Proteins in extracellular vesicles released by Candida albicans SC5314 biofilms (1 to 200 of 401)

Candida albicans strain SC5314 was grown as a biofilm in RPMI medium at 37 °C for 48 hours. Extracellular vesicles, which are lipid-bilayer particles of roughly 90 to 260 nm, were isolated from the spent medium by differential centrifugation followed by ultracentrifugation, and their proteins were identified by mass spectrometry. Secreted aspartic proteinases (Saps) are fungal virulence enzymes that degrade host proteins and antimicrobial peptides.

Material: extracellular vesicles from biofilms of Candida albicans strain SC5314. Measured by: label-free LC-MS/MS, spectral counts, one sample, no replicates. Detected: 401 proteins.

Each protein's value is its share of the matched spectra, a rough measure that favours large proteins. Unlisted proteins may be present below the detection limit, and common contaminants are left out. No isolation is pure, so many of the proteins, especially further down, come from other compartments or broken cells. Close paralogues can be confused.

- Secreted aspartic protease 5 (SAP5) [3.3%]
- Secreted aspartic protease 6 (SAP6) [1.6%]
- Heat shock protein 90 homolog (HSP90) [1.5%]
- Heat shock protein HSP70 (HSP70) [1.4%]
- pH-regulated antigen PRA1 (PRA1) [1.3%]
- pH-responsive protein 1 (PHR1) [1.1%]
- AAA family ATPase (CDC48) [1%]
- Glyceraldehyde-3-phosphate dehydrogenase (TDH3) [0.96%]
- Agglutinin-like protein 3 (ALS3) [0.91%]
- Elongation factor 2 (EFT2) [0.91%]
- Acetyl-coenzyme A synthetase (ACS1) [0.86%]
- Phosphoglycerate kinase (PGK1) [0.83%]
- Actin (ACT1) [0.79%]
- Isocitrate dehydrogenase (IDP2) [0.76%]
- Enolase 1 (ENO1) [0.74%]
- Fatty acid synthase subunit alpha (FAS2) [0.74%]
- Elongation factor 1-alpha 1 (TEF1) [0.71%]
- Citrate synthase (CIT1) [0.71%]
- Pyruvate decarboxylase (PDC11) [0.71%]
- Aldehyde dehydrogenase (NAD(P)(+)) (ALD5) [0.71%]
- Transaldolase (TAL1) [0.71%]
- Secreted beta-glucosidase SUN41 (SUN41) [0.69%]
- Fructose-bisphosphate aldolase (FBA1) [0.69%]
- Heat shock protein SSC1, mitochondrial (SSC1) [0.66%]
- Endoplasmic reticulum chaperone BIP (KAR2) [0.66%]
- 6-phosphogluconate dehydrogenase, decarboxylating (GND1) [0.66%]
- Glutamate decarboxylase (GAD1) [0.66%]
- Glucan 1,3-beta-glucosidase BGL2 (BGL2) [0.64%]
- Fatty acid synthase subunit beta (FAS1) [0.64%]
- Csh1p (CSH1) [0.64%]
- Hyphally regulated cell wall protein 1 (HYR1) [0.61%]
- Lipase 4 (LIP4) [0.59%]
- Alpha-1,4 glucan phosphorylase (GPH1) [0.59%]
- ATP-dependent RNA helicase eIF4A (TIF1) [0.59%]
- Chaperone ATPase (HSP104) [0.56%]
- Hexokinase-2 (HXK2) [0.56%]
- Ubiquitin-ribosomal protein eS31 fusion protein (UBI3) [0.56%]
- ADP/ATP translocase (PET9) [0.56%]
- Heat shock protein homolog SSE1 (MSI3) [0.56%]
- Secreted protein RBT4 (RBT4) [0.54%]
- Cell surface Cu-only superoxide dismutase 5 (SOD5) [0.54%]
- Adenosylhomocysteinase (SAH1) [0.52%]
- Cell surface mannoprotein MP65 (MP65) [0.52%]
- Crh-like protein CRH11 (CRH11) [0.52%]
- Malate synthase (MLS1) [0.52%]
- Probable circularly permuted 1,3-beta-glucanase TOS1 (TOS1) [0.49%]
- Glyoxalase 3 (GLX3) [0.49%]
- RRM domain-containing protein (CAALFM_C504470CA) [0.49%]
- Glucan 1,3-beta-glucosidase (XOG1) [0.49%]
- Transketolase (TKL1) [0.49%]
- Triosephosphate isomerase (TPI1) [0.47%]
- Small ribosomal subunit protein uS3 (RPS3) [0.44%]
- ATP synthase subunit alpha (ATP1) [0.44%]
- Pyruvate kinase (CDC19) [0.44%]
- Hsp70 chaperone Ssb (SSB1) [0.44%]
- Translation elongation factor EF1B gamma (CAM1) [0.42%]
- alcohol dehydrogenase (ADH1) [0.42%]
- Glucose-6-phosphate 1-dehydrogenase (ZWF1) [0.42%]
- Mitochondrial outer membrane protein porin (POR1) [0.42%]
- Heat shock protein 60, mitochondrial (HSP60) [0.42%]
- Elongation factor 3 (CEF3) [0.42%]
- Lysophospholipase (PLB4.5) [0.39%]
- ATP synthase subunit beta (ATP2) [0.39%]
- Glycogenin glucosyltransferase (CAALFM_C101360CA) [0.37%]
- alpha-mannosidase (AMS1) [0.37%]
- Rho GDP-dissociation inhibitor (RDI1) [0.37%]
- Isocitrate lyase (ICL1) [0.37%]
- NADH-cytochrome b5 reductase 2 (MCR1) [0.34%]
- Slk19p (KER1) [0.34%]
- Succinate--CoA ligase (LSC2) [0.34%]
- Glucan endo-1,3-beta-D-glucosidase 1 (ENG1) [0.34%]
- Cell wall protein RBT1 (RBT1) [0.32%]
- ADP-ribosylation factor (ARF2) [0.32%]
- Ty3 transposon capsid-like protein domain-containing protein (CAALFM_C100270WA) [0.32%]
- Phosphoenolpyruvate carboxykinase (ATP) (PCK1) [0.32%]
- protein disulfide-isomerase (PDI1) [0.32%]
- Glycolipid 2-alpha-mannosyltransferase 1 (MNT1) [0.32%]
- Malate dehydrogenase (MDH1-1) [0.32%]
- 1,3-beta-glucanosyltransferase PGA4 (PGA4) [0.29%]
- Large ribosomal subunit protein uL3 (RPL3) [0.29%]
- Reticulon-like protein (CAALFM_C404800WA) [0.29%]
- pyridoxal 5'-phosphate synthase (glutamine hydrolyzing) (SNZ1) [0.29%]
- Glucose-6-phosphate isomerase (PGI1) [0.29%]
- Metalloaminopeptidase (LAP41) [0.29%]
- 5-methyltetrahydropteroyltriglutamate--homocysteine methyltransferase (MET6) [0.29%]
- Putative NADPH-dependent methylglyoxal reductase GRP2 (GRP2) [0.29%]
- Isocitrate dehydrogenase (IDH1) [0.29%]
- 14-3-3 protein homolog (BMH1) [0.27%]
- Msb2p (MSB2) [0.27%]
- Peptidyl-prolyl cis-trans isomerase (CYP1) [0.27%]
- Mitochondrial outer membrane protein OM14 C-terminal domain-containing protein (CAALFM_C101490WA) [0.27%]
- Phosphotransferase (GLK1) [0.27%]
- V-type proton ATPase subunit B (VMA2) [0.27%]
- Lipid-binding protein (LSP1) [0.27%]
- Small ribosomal subunit protein RACK1 (ASC1) [0.27%]
- Proteasome subunit alpha type (PRE6) [0.27%]
- Pyruvate carboxylase (PYC2) [0.27%]
- Kexin (KEX2) [0.27%]
- Isocitrate dehydrogenase (IDH2) [0.27%]
- Acetyl-CoA acetyltransferase (ERG10) [0.27%]
- Formate dehydrogenase (FDH1) [0.27%]
- Acetyl-CoA hydrolase (ACH1) [0.27%]
- Aconitate hydratase, mitochondrial (ACO1) [0.27%]
- Ecm33p (ECM33) [0.27%]
- Uncharacterized protein (CAALFM_C602330WA) [0.25%]
- Alpha-1,2-mannosyltransferase MNN26 (MNN26) [0.25%]
- Cysteine proteinase 1, mitochondrial (LAP3) [0.25%]
- ATP synthase subunit 4 (ATP4) [0.25%]
- Corticosteroid-binding protein (CBP1) [0.25%]
- Glucan 1,3-beta-glucosidase 2 (EXG2) [0.25%]
- phosphoglucomutase (alpha-D-glucose-1,6-bisphosphate-dependent) (PGM2) [0.25%]
- Beta-hexosaminidase (HEX1) [0.25%]
- Large ribosomal subunit protein uL2 (RPL2) [0.25%]
- Small ribosomal subunit protein eS1 (RPS1) [0.22%]
- Ornithine aminotransferase (CAR2) [0.22%]
- Malate dehydrogenase, cytoplasmic (MDH1) [0.22%]
- Septicolysin (CAALFM_CR06510WA) [0.22%]
- Mitochondrial thiamine pyrophosphate carrier 1 (MIR1) [0.22%]
- Acetyltransferase component of pyruvate dehydrogenase complex (LAT1) [0.22%]
- Glutathione peroxidase (GPX31) [0.22%]
- Type I sorting receptor (PEP1) [0.22%]
- Small ribosomal subunit protein uS13 (RPS18) [0.22%]
- Long-chain fatty acid-CoA ligase (FAA4) [0.22%]
- Small ribosomal subunit protein eS4 (RPS42) [0.22%]
- Alcohol dehydrogenase 2 (ADH2) [0.22%]
- Proteasome subunit alpha type (PUP2) [0.22%]
- Pleiotropic ABC efflux transporter of multiple drugs CDR1 (CDR1) [0.22%]
- Phosphatidyl synthase (SRG1) [0.22%]
- NADP-dependent oxidoreductase domain-containing protein (IFD1) [0.22%]
- Large ribosomal subunit protein eL27 (RPL27A) [0.2%]
- Small ribosomal subunit protein uS17 (orf19.4149.1) [0.2%]
- Cytochrome c peroxidase, mitochondrial (CCP1) [0.2%]
- Protein OS-9 homolog (YOS9) [0.2%]
- Glucosamine/galactosamine-6-phosphate isomerase domain-containing protein (CAALFM_C209970CA) [0.2%]
- Peroxiredoxin TSA1-B (TSA1B) [0.2%]
- Proteasome subunit beta (PRE3) [0.2%]
- Small ribosomal subunit protein uS11 (RPS14B) [0.2%]
- Nucleoside diphosphate kinase (YNK1) [0.2%]
- Thioredoxin peroxidase (PRX1) [0.2%]
- Opaque-phase-specific protein OP4 (CAALFM_C405580CA) [0.2%]
- Alpha-1,2-mannosidase (CAALFM_CR06030CA) [0.2%]
- Large ribosomal subunit protein eL6 (RPL6) [0.2%]
- Large ribosomal subunit protein uL30 (RPL7A) [0.2%]
- Hsp90 cochaperone (STI1) [0.2%]
- Large ribosomal subunit protein eL8B (RPL8B) [0.2%]
- Clathrin heavy chain (CHC1) [0.2%]
- Extent of cell elongation protein 1 (ECE1) [0.2%]
- Mannose-1-phosphate guanyltransferase (MPG1) [0.2%]
- Acyl-coenzyme A oxidase (POX1-3) [0.2%]
- Rab family GTPase (YPT1) [0.2%]
- Aminopeptidase 2 (APE2) [0.2%]
- Large ribosomal subunit protein uL13 (RPL16A) [0.2%]
- UTP--glucose-1-phosphate uridylyltransferase (UGP1) [0.2%]
- Small ribosomal subunit protein uS4 (RPS9B) [0.17%]
- Cytochrome c (CYC1) [0.17%]
- Lipid-binding protein (PIL1) [0.17%]
- Agglutinin-like protein 1 (ALS1) [0.17%]
- Tubulin beta chain (TUB2) [0.17%]
- Small ribosomal subunit protein uS9 (RPS16A) [0.17%]
- Septicolysin (CAALFM_CR06500CA) [0.17%]
- Glucan endo-1\3-beta-D-glucosidase (SCW11) [0.17%]
- Phosphoglycerate mutase (GPM1) [0.17%]
- Thioredoxin peroxidase (AHP1) [0.17%]
- Oleate-induced peroxisomal protein POX18 (CAALFM_C301420CA) [0.17%]
- Secreted beta-glucosidase SIM1 (SIM1) [0.17%]
- Large ribosomal subunit protein uL1 (RPL10A) [0.17%]
- Pbr1p (PBR1) [0.17%]
- ATP-dependent 6-phosphofructokinase (PFK2) [0.17%]
- Proteasome subunit alpha type (PRE8) [0.17%]
- Crh-like protein UTR2 (UTR2) [0.17%]
- Adenylosuccinate lyase (ADE13) [0.17%]
- Heat shock protein SSA2 (SSA2) [0.17%]
- Csp37p (CSP37) [0.17%]
- Acetyl-coenzyme A synthetase 2 (ACS2) [0.17%]
- Ferroxidase (FET34) [0.17%]
- Cip1p (CIP1) [0.17%]
- Proteasome subunit alpha type (PRE5) [0.17%]
- Cytochrome b-c1 complex reductase subunit, mitochondrial (COR1) [0.17%]
- Hydroxymethylglutaryl-CoA synthase (ERG13) [0.17%]
- S-(hydroxymethyl)glutathione dehydrogenase (FDH3) [0.17%]
- L-iditol 2-dehydrogenase (XYL2) [0.17%]
- Secreted aspartic protease 2 (SAP2) [0.17%]
- glycine--tRNA ligase (GRS1) [0.17%]
- Coi1p (COI1) [0.17%]
- Large ribosomal subunit protein eL18 (RPL18) [0.15%]
- Bfr1p (BFR1) [0.15%]
- Sbp1p (SBP1) [0.15%]
- Protein FMP52, mitochondrial (FMP52) [0.15%]
- V-type proton ATPase catalytic subunit A (TFP1) [0.15%]
- Polarized growth protein RAX2 (RAX2) [0.15%]
- Op4p (OP4) [0.15%]
- Large ribosomal subunit protein uL4 (RPL4B) [0.15%]
- Ammonium permease (FRP3) [0.15%]
- Cytochrome b-c1 complex subunit Rieske, mitochondrial (RIP1) [0.15%]
- Cytochrome b-c1 complex subunit 2, mitochondrial (QCR2) [0.15%]
- Peptidyl-prolyl cis-trans isomerase (CYP5) [0.15%]
- Proteasome subunit beta (PRE7) [0.15%]
- Proteasome subunit beta (PRE4) [0.15%]
- Het1p (HET1) [0.15%]
- Superoxide dismutase (SOD3) [0.15%]

The secreted aspartic proteinases Sap5 and Sap6 rank highest. Also abundant are surface and cell wall proteins linked to hyphae and biofilms, including PRA1, PHR1, ALS3, SUN41, HYR1 and the glucan-remodelling enzymes BGL2 and XOG1. Cytosolic chaperones (HSP90, HSP70) and glycolytic enzymes are also prominent, as is common in fungal vesicle preparations, and some co-sedimenting non-vesicular material cannot be ruled out in an ultracentrifugation pellet.